**Short-chain acyl-CoA dehydrogenase (acd) in Pseudomonas putida**

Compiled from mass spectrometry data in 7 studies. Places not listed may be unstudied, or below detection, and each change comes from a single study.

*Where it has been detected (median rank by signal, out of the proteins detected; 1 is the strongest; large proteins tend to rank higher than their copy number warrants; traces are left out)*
• cultured cells [#1000 of 2600 (5 studies, 790 to 1300)]

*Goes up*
• isoprenol vs no isoprenol — Pseudomonas putida KT2440 strain HGL0496 cultured in M9 glucose medium — 130× (n=3)
• isoprenol vs no isoprenol — Pseudomonas putida KT2440 strain HGL0500 cultured in M9 glucose medium — 29× (n=3)
• isoprenol vs no isoprenol — Pseudomonas putida KT2440 strain HGL0640 cultured in M9 glucose medium — 730× (n=3)

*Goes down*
• p-coumarate added to D-alanine and L-malate vs D-alanine and L-malate alone — engineered Pseudomonas putida KT2440 strain grown in M9 minimal medium — 2.4× (n=3)
• 0.5 uM PQQ vs DMSO, start-phase culture — Pseudomonas putida KT2440 cells — 2.5× (n=4)
• 50 uM PQQ vs DMSO, start-phase culture — Pseudomonas putida KT2440 cells — 2× (n=4)